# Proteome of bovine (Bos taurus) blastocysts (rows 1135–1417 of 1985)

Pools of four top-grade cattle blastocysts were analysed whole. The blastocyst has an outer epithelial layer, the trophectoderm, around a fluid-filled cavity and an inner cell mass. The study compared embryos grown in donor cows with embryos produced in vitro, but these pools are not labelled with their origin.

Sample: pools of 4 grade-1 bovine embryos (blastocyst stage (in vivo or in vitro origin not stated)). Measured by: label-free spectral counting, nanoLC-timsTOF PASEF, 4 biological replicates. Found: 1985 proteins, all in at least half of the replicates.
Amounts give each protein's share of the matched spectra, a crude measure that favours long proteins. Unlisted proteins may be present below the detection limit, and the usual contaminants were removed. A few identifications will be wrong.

Rank,Gene,Description,Share (%),Seen in
1135,ADA,Adenosine deaminase,0.018,4/4
1136,GET3,ATPase GET3,0.018,3/4
1137,GFM1,"Elongation factor G, mitochondrial",0.018,4/4
1138,EHD4,EH domain containing 4,0.018,4/4
1139,ATP6AP1,V-type proton ATPase subunit S1,0.018,4/4
1140,SDCBP,Syndecan binding protein,0.018,3/4
1141,CD58,CD58 molecule,0.018,4/4
1142,NAA15,"N-alpha-acetyltransferase 15, NatA auxiliary subunit",0.018,4/4
1143,ABCD3,ABCD3 protein,0.018,3/4
1144,GOLGA2,GOLGA2L5 domain-containing protein,0.018,4/4
1145,SNRPN/SNRPB,Small nuclear ribonucleoprotein-associated protein N,0.018,4/4
1146,RAB21,Ras-related protein Rab-21,0.018,4/4
1147,ARPC5L,Actin-related protein 2/3 complex subunit 5-like protein,0.018,3/4
1148,CACYBP,Calcyclin-binding protein,0.018,3/4
1149,USP14,Ubiquitin carboxyl-terminal hydrolase 14,0.018,3/4
1150,SKIC8,Superkiller complex protein 8,0.018,4/4
1151,ENAH,ENAH actin regulator,0.018,4/4
1152,SAP18,Histone deacetylase complex subunit SAP18,0.018,4/4
1153,NUDC,Nuclear migration protein nudC,0.018,4/4
1154,RRS1,Ribosome biogenesis regulatory protein homolog,0.018,4/4
1155,NPEPPS,Aminopeptidase,0.018,4/4
1156,TMEM160,Transmembrane protein 160,0.018,4/4
1157,NDUFA2,NADH dehydrogenase [ubiquinone] 1 alpha subcomplex subunit 2,0.018,4/4
1158,RCN2,Reticulocalbin 2,0.018,4/4
1159,LIPT2,"Putative lipoyltransferase 2, mitochondrial",0.018,3/4
1160,RPL35A,Large ribosomal subunit protein eL33,0.018,3/4
1161,TACC3,TACC3 protein,0.018,4/4
1162,KPNA7,Importin subunit alpha-8,0.018,4/4
1163,DYNC1I2,Cytoplasmic dynein 1 intermediate chain 2,0.018,4/4
1164,ABHD10,"Palmitoyl-protein thioesterase ABHD10, mitochondrial",0.018,3/4
1165,ALPL,"Alkaline phosphatase, tissue-nonspecific isozyme",0.018,4/4
1166,TCL1B,TCL1 family AKT coactivator B,0.018,4/4
1167,IDH3G,"Isocitrate dehydrogenase [NAD] subunit gamma, mitochondrial",0.018,3/4
1168,DYNC1LI1,Dynein light intermediate chain,0.018,4/4
1169,ASRGL1,Isoaspartyl peptidase/L-asparaginase,0.018,4/4
1170,LIMA1,LIM domain and actin binding 1,0.018,4/4
1171,DDX31,RNA helicase,0.017,4/4
1172,CPSF7,Cleavage and polyadenylation specific factor 7,0.017,4/4
1173,GNAI3,G protein subunit alpha i3,0.017,4/4
1174,ITGA2,Integrin alpha-2,0.017,3/4
1175,FDPS,Farnesyl pyrophosphate synthase,0.017,3/4
1176,NIPSNAP1,Nipsnap homolog 1,0.017,4/4
1177,SRSF7,Serine/arginine-rich splicing factor 7,0.017,4/4
1178,COQ3,"Ubiquinone biosynthesis O-methyltransferase, mitochondrial",0.017,4/4
1179,MRPS18B,"28S ribosomal protein S18-2, mitochondrial",0.017,4/4
1180,CCNB1,G2/mitotic-specific cyclin-B1,0.017,4/4
1181,CBX5,Chromobox 5,0.017,4/4
1182,SFN,14-3-3 protein sigma,0.017,3/4
1183,LSM2,U6 snRNA-associated Sm-like protein LSm2,0.017,4/4
1184,DPY30,Protein dpy-30 homolog,0.017,4/4
1185,TXN,Thioredoxin,0.017,4/4
1186,MYO18A,Myosin XVIIIA,0.017,4/4
1187,CSTB,Cystatin-B,0.017,4/4
1188,SLC2A1,"Solute carrier family 2, facilitated glucose transporter member 1",0.017,4/4
1189,XPO1,Exportin 1,0.017,3/4
1190,TMED4,Transmembrane p24 trafficking protein 4,0.017,4/4
1191,DNM2,Dynamin-2,0.017,4/4
1192,KIF2C,Kinesin-like protein,0.017,4/4
1193,DNAJC9,DnaJ heat shock protein family (Hsp40) member C9,0.017,3/4
1194,PSMB6,Proteasome subunit beta type-6,0.017,4/4
1195,SFXN4,Sideroflexin-4,0.017,4/4
1196,PAPSS2,3'-phosphoadenosine-5'-phosphosulfate synthase,0.017,4/4
1197,ATP6V0D1,V-type proton ATPase subunit d 1,0.017,4/4
1198,MESD,LRP chaperone MESD,0.017,4/4
1199,SEL1L,SEL1L adaptor subunit of ERAD E3 ubiquitin ligase,0.017,4/4
1200,DIAPH1,Uncharacterized protein,0.017,4/4
1201,PTRH2,"Peptidyl-tRNA hydrolase 2, mitochondrial",0.017,4/4
1202,TGFBI,Transforming growth factor-beta-induced protein ig-h3,0.017,3/4
1203,CHP1,Calcineurin B homologous protein 1,0.017,3/4
1204,BAG6,BCL2-associated athanogene 6,0.017,3/4
1205,DAZAP1,DAZ associated protein 1,0.017,4/4
1206,SFXN1,Sideroflexin-1,0.017,3/4
1207,TIMM8A,Mitochondrial import inner membrane translocase subunit Tim8 A,0.017,4/4
1208,FHIT,Bis(5'-adenosyl)-triphosphatase,0.017,3/4
1209,SGPL1,Sphingosine-1-phosphate lyase 1,0.017,4/4
1210,ALDH18A1,Delta-1-pyrroline-5-carboxylate synthase,0.017,3/4
1211,PGS1,"CDP-diacylglycerol--glycerol-3-phosphate 3-phosphatidyltransferase, mitochondrial",0.017,3/4
1212,COPS8,COP9 signalosome complex subunit 8,0.017,4/4
1213,IGSF3,Immunoglobulin superfamily member 3,0.017,4/4
1214,NCAPG,Non-SMC condensin I complex subunit G,0.017,3/4
1215,COMMD9,COMM domain-containing protein 9,0.017,4/4
1216,ECI2,Enoyl-CoA delta isomerase 2,0.017,4/4
1217,PI4K2A,Phosphatidylinositol 4-kinase type 2,0.017,4/4
1218,UNC45A,Unc-45 myosin chaperone A,0.017,4/4
1219,GTF2I,General transcription factor II-I,0.017,4/4
1220,MTFR1L,Mitochondrial fission regulator 1-like,0.017,3/4
1221,NCBP1,Nuclear cap binding protein subunit 1,0.017,3/4
1222,SNRPF,Small nuclear ribonucleoprotein F,0.017,4/4
1223,SNRPC,U1 small nuclear ribonucleoprotein C,0.017,4/4
1224,FAM234A,Protein FAM234A,0.017,4/4
1225,U2AF1/U2AF1L4,Splicing factor U2AF 35 kDa subunit,0.017,4/4
1226,OSBPL8,Oxysterol-binding protein,0.017,4/4
1227,F1N076,(Bos taurus) 121 kDa protein,0.017,4/4
1228,SERPINA3-3,Serpin A3-3,0.017,4/4
1229,TPM3/TPM2/TPM1,Tropomyosin alpha-3 chain,0.017,4/4
1230,WDR18,WD repeat-containing protein 18,0.017,3/4
1231,LONP2,"Lon protease homolog 2, peroxisomal",0.017,4/4
1232,FKBP2,Peptidyl-prolyl cis-trans isomerase FKBP2,0.017,3/4
1233,KIT,Mast/stem cell growth factor receptor Kit,0.017,4/4
1234,CAMK2D,Calcium/calmodulin-dependent protein kinase type II subunit delta,0.017,4/4
1235,PYCR2,Pyrroline-5-carboxylate reductase 2,0.017,4/4
1236,TNKS1BP1,Tankyrase 1 binding protein 1,0.017,4/4
1237,TLN1,Talin 1,0.017,3/4
1238,H2BC12,Histone H2B type 1,0.016,2/4
1239,COMMD8,COMM domain containing 8,0.016,4/4
1240,PCCB,"Propionyl-CoA carboxylase beta chain, mitochondrial",0.016,3/4
1241,PITRM1,Pitrilysin metalloproteinase 1,0.016,4/4
1242,ICAM1,Intercellular adhesion molecule 1,0.015,4/4
1243,AP2M1,AP-2 complex subunit mu,0.015,4/4
1244,CTSD,Cathepsin D,0.015,4/4
1245,CLTA,Clathrin light chain A,0.015,3/4
1246,MARCKSL1,MARCKS-related protein,0.015,4/4
1247,NOLC1,Nucleolar and coiled-body phosphoprotein 1,0.015,4/4
1248,ADSS2,Adenylosuccinate synthetase isozyme 2,0.015,3/4
1249,AP1M2,AP-1 complex subunit mu-2,0.015,3/4
1250,RMDN1,Regulator of microtubule dynamics protein 1,0.015,4/4
1251,AAAS,Aladin WD repeat nucleoporin,0.015,4/4
1252,SLC7A4,Solute carrier family 7 member 4,0.015,3/4
1253,DHX36,ATP-dependent DNA/RNA helicase DHX36,0.015,3/4
1254,PDCD11,Protein RRP5 homolog,0.015,3/4
1255,BCAS2,Pre-mRNA-splicing factor SPF27,0.015,3/4
1256,F11R,Junctional adhesion molecule A,0.015,4/4
1257,WASHC5,WASH complex subunit 5,0.015,3/4
1258,MRPS22,"28S ribosomal protein S22, mitochondrial",0.015,3/4
1259,NDUFB9,NADH dehydrogenase [ubiquinone] 1 beta subcomplex subunit 9,0.015,4/4
1260,SCIN,Scinderin,0.015,3/4
1261,CIP29,Cytokine induced protein 29 kDa,0.015,3/4
1262,OGT,O-GlcNAc transferase subunit p110,0.015,3/4
1263,STT3A,Dolichyl-diphosphooligosaccharide--protein glycosyltransferase subunit STT3A,0.015,4/4
1264,MAPK1,Mitogen-activated protein kinase 1,0.015,4/4
1265,ZC3H15,Zinc finger CCCH domain-containing protein 15,0.015,4/4
1266,PPP1CC,Serine/threonine-protein phosphatase PP1-gamma catalytic subunit,0.015,3/4
1267,IST1,IST1 homolog,0.015,4/4
1268,KGD4,Alpha-ketoglutarate dehydrogenase component 4,0.015,4/4
1269,WTAP,Female-lethal(2)D homolog,0.015,4/4
1270,FSD1,Fibronectin type III and SPRY domain-containing protein 1,0.015,4/4
1271,TCOF1,Treacle ribosome biogenesis factor 1,0.015,4/4
1272,PBDC1,Polysaccharide biosynthesis domain containing 1,0.015,3/4
1273,MTHFD2,"Bifunctional methylenetetrahydrofolate dehydrogenase/cyclohydrolase, mitochondrial",0.015,3/4
1274,MRPS31,Small ribosomal subunit protein mS31,0.015,4/4
1275,ARL8B,ADP-ribosylation factor-like protein 8B,0.015,4/4
1276,ROCK2,Rho-associated protein kinase 2,0.015,4/4
1277,CDC42BPB,Non-specific serine/threonine protein kinase,0.015,4/4
1278,NUP214,Nucleoporin 214,0.015,4/4
1279,TPT1,Translationally-controlled tumor protein,0.015,3/4
1280,SMU1,WD40 repeat-containing protein SMU1,0.015,3/4
1281,PFDN2,Prefoldin subunit 2,0.015,4/4
1282,HSBP1,Heat shock factor-binding protein 1,0.015,4/4
1283,NDUFB4,NADH dehydrogenase [ubiquinone] 1 beta subcomplex subunit 4,0.015,4/4
1284,GAR1,H/ACA ribonucleoprotein complex subunit,0.015,4/4
1285,RALA,Small monomeric GTPase,0.015,4/4
1286,RAB11FIP1,RAB11 family interacting protein 1,0.015,4/4
1287,TUBGCP2,Gamma-tubulin complex component,0.015,4/4
1288,DNAJA3,Uncharacterized protein,0.015,3/4
1289,SACM1L,Phosphatidylinositol-3-phosphatase SAC1,0.015,3/4
1290,NAA40,N-alpha-acetyltransferase 40,0.015,3/4
1291,NPM2,Nucleophosmin/nucleoplasmin 2,0.015,4/4
1292,HMGN1,Non-histone chromosomal protein HMG-14,0.015,4/4
1293,MTX1,Metaxin-1,0.015,4/4
1294,ACADS,"Short-chain-specific acyl-CoA dehydrogenase, mitochondrial",0.015,4/4
1295,TOM1,Target of myb1 membrane trafficking protein,0.015,3/4
1296,USP10,Ubiquitin carboxyl-terminal hydrolase 10,0.015,4/4
1297,MRPL9,Large ribosomal subunit protein bL9m,0.015,3/4
1298,RANGAP1,Ran GTPase activating protein 1,0.015,4/4
1299,FIS1,Mitochondrial fission 1 protein,0.015,4/4
1300,FMC1-LUC7L2,Luc7-like protein,0.015,4/4
1301,ARHGDIA,Rho GDP-dissociation inhibitor 1,0.015,4/4
1302,PAICS,AIR carboxylase,0.015,4/4
1303,TMOD3,Uncharacterized protein,0.015,4/4
1304,TPI1,Triosephosphate isomerase,0.015,4/4
1305,RAC1,Ras-related C3 botulinum toxin substrate 1,0.015,4/4
1306,DCTN4,Dynactin subunit 4,0.015,4/4
1307,ERO1A,ERO1-like protein alpha,0.015,4/4
1308,RBM45,RBM45 protein,0.015,4/4
1309,HMGB3,High mobility group protein B3,0.015,4/4
1310,ETHE1,"Persulfide dioxygenase ETHE1, mitochondrial",0.015,3/4
1311,RASA1,Ras GTPase-activating protein 1,0.015,4/4
1312,PGRMC2,Progesterone receptor membrane component 2,0.015,4/4
1313,LRRFIP2,Leucine-rich repeat flightless-interacting protein 2,0.015,4/4
1314,AGT,Angiotensinogen,0.015,3/4
1315,RPAP3,RNA polymerase II associated protein 3,0.014,3/4
1316,SRSF2,Serine/arginine-rich splicing factor 2,0.014,4/4
1317,PTRHD1,Putative peptidyl-tRNA hydrolase PTRHD1,0.014,3/4
1318,SRSF9,SFRS9 protein,0.014,3/4
1319,ANLN,Anillin actin binding protein,0.014,3/4
1320,NAXE,NAD(P)H-hydrate epimerase,0.014,4/4
1321,H2BC5,Histone H2B,0.014,2/4
1322,FAF2,FAS-associated factor 2,0.014,3/4
1323,ST3GAL4,"ST3 beta-galactoside alpha-2,3-sialyltransferase 4",0.014,3/4
1324,MRPS35,Small ribosomal subunit protein mS35,0.014,4/4
1325,GSN,Gelsolin,0.014,4/4
1326,ESRRB,Estrogen related receptor beta,0.014,4/4
1327,SRSF11,Serine and arginine rich splicing factor 11,0.014,4/4
1328,CYB5R1,NADH-cytochrome b5 reductase 1,0.014,4/4
1329,ARG1,Arginase-1,0.014,3/4
1330,MAGOHB/MAGOH,Protein mago nashi homolog 2,0.014,4/4
1331,RPL38,Large ribosomal subunit protein eL38,0.014,3/4
1332,USP39,USP39 protein,0.014,3/4
1333,SH3D21,SH3 domain containing 21,0.014,3/4
1334,LUC7L,LUC7 like,0.014,4/4
1335,A0A3Q1N173,Uncharacterized protein,0.014,3/4
1336,CNN2,Calponin-2,0.014,4/4
1337,MIX23,Protein MIX23,0.014,4/4
1338,PDCD6,Programmed cell death 6,0.014,4/4
1339,SMNDC1,Survival of motor neuron-related-splicing factor 30,0.014,3/4
1340,SPTLC2,SPTLC2 protein,0.014,4/4
1341,GUK1,Guanylate kinase,0.014,4/4
1342,ARFGAP2,ADP-ribosylation factor GTPase-activating protein 2,0.014,4/4
1343,RAD21,Double-strand-break repair protein rad21 homolog,0.014,3/4
1344,PLXNB2,Plexin B2,0.014,4/4
1345,CPT1A,Carnitine O-palmitoyltransferase,0.014,4/4
1346,WDR46,Chromosome 6 open reading frame 11,0.014,3/4
1347,PTMA,Prothymosin alpha,0.014,4/4
1348,ABI1,Abl interactor 1,0.014,3/4
1349,TALDO1,Transaldolase,0.014,4/4
1350,CBR1,Carbonyl reductase [NADPH] 1,0.014,4/4
1351,HPRT1,Hypoxanthine-guanine phosphoribosyltransferase,0.014,4/4
1352,NDUFB10,NADH dehydrogenase [ubiquinone] 1 beta subcomplex subunit 10,0.014,3/4
1353,HMGB1,High mobility group protein B1,0.014,3/4
1354,PYCR3,Pyrroline-5-carboxylate reductase 3,0.013,4/4
1355,SLC39A4,Zinc transporter ZIP4,0.013,4/4
1356,SMARCC1,"SWI/SNF related, matrix associated, actin dependent regulator of chromatin subfamily c member 1",0.013,4/4
1357,NRAS,NRAS protein,0.013,4/4
1358,SEC24C,"SEC24 homolog C, COPII coat complex component",0.013,4/4
1359,ALDH3A2,Aldehyde dehydrogenase 3 family member A2,0.013,4/4
1360,PTK7,Protein tyrosine kinase 7 (inactive),0.013,4/4
1361,UCHL3,Ubiquitin carboxyl-terminal hydrolase isozyme L3,0.013,4/4
1362,ARPC1B,Actin-related protein 2/3 complex subunit 1B,0.013,4/4
1363,ATP2C1,Calcium-transporting ATPase type 2C member 1,0.013,3/4
1364,GLOD4,Glyoxalase domain-containing protein 4,0.013,4/4
1365,LOC101906254,Alkaline phosphatase,0.013,3/4
1366,EIF4B,Eukaryotic translation initiation factor 4B,0.013,3/4
1367,VPS37C,VPS37C subunit of ESCRT-I,0.013,4/4
1368,TERF2IP,Telomeric repeat-binding factor 2-interacting protein 1,0.013,4/4
1369,TMEM14C,Transmembrane protein 14C,0.013,4/4
1370,LOC508073,MAGE domain-containing protein,0.013,4/4
1371,RPL7L1,Ribosomal protein L7 like 1,0.013,4/4
1372,WDR75,WD repeat domain 75,0.013,4/4
1373,COG2,Component of oligomeric Golgi complex 2,0.013,3/4
1374,BROX,BRO1 domain- and CAAX motif-containing protein,0.012,4/4
1375,SEC23A,Protein transport protein Sec23A,0.012,3/4
1376,PCMT1,Protein-L-isoaspartate(D-aspartate) O-methyltransferase,0.012,3/4
1377,GCA,Grancalcin,0.012,4/4
1378,DAG1,Dystroglycan 1,0.012,3/4
1379,COCH,Cochlin,0.012,4/4
1380,SUSD2,Sushi domain containing 2,0.012,3/4
1381,NDUFA9,"NADH dehydrogenase [ubiquinone] 1 alpha subcomplex subunit 9, mitochondrial",0.012,4/4
1382,SMARCE1,SMARCE1 protein,0.012,4/4
1383,VPS4B,Vacuolar protein sorting-associated protein 4B,0.012,3/4
1384,MRPS27,Small ribosomal subunit protein mS27,0.012,4/4
1385,BMS1,BMS1 ribosome biogenesis factor,0.012,4/4
1386,EMID1,EMI domain containing 1,0.012,4/4
1387,STAT1,Signal transducer and activator of transcription,0.012,4/4
1388,TCERG1,Transcription elongation regulator 1,0.012,3/4
1389,LSM1,U6 snRNA-associated Sm-like protein LSm1,0.012,3/4
1390,ROCK1,Rho-associated protein kinase 1,0.012,3/4
1391,ME2,Malic enzyme,0.012,4/4
1392,BAG2,BAG family molecular chaperone regulator 2,0.012,4/4
1393,HINT2,Adenosine 5'-monophosphoramidase HINT2,0.012,3/4
1394,PISD,"Phosphatidylserine decarboxylase proenzyme, mitochondrial",0.012,4/4
1395,PGAM1,Phosphoglycerate mutase 1,0.012,3/4
1396,PPP5C,Serine/threonine-protein phosphatase,0.012,3/4
1397,NSDHL,"Sterol-4-alpha-carboxylate 3-dehydrogenase, decarboxylating",0.012,3/4
1398,PREB,Prolactin regulatory element binding,0.012,4/4
1399,MTCH1,MTCH1 protein,0.012,4/4
1400,MAP2K1,MAP2K1 protein,0.012,4/4
1401,RPL29,Large ribosomal subunit protein eL29,0.012,4/4
1402,CSTF2,Cleavage stimulation factor subunit 2,0.012,4/4
1403,PDCD5,Programmed cell death protein 5,0.012,4/4
1404,LSM5,U6 snRNA-associated Sm-like protein LSm5,0.012,4/4
1405,TXNRD2,"Thioredoxin reductase 2, mitochondrial",0.012,4/4
1406,ECPAS,Ecm29 proteasome adaptor and scaffold,0.012,3/4
1407,MANF,Mesencephalic astrocyte-derived neurotrophic factor,0.012,4/4
1408,ADSL,Adenylosuccinate lyase,0.012,4/4
1409,EEF1E1,Eukaryotic translation elongation factor 1 epsilon 1,0.012,3/4
1410,OLA1,Obg-like ATPase 1,0.012,4/4
1411,GPX4,Phospholipid hydroperoxide glutathione peroxidase,0.012,4/4
1412,MAPRE2,Microtubule-associated protein RP/EB family member 2,0.012,4/4
1413,RAB6B,Ras-related protein Rab-6B,0.012,3/4
1414,RRP12,Ribosomal RNA processing 12 homolog,0.012,3/4
1415,FXYD6,FXYD domain-containing ion transport regulator 6,0.012,3/4
1416,CYP2S1,CYP2S1 protein,0.012,3/4
1417,GNA11,Guanine nucleotide-binding protein subunit alpha-11,0.012,4/4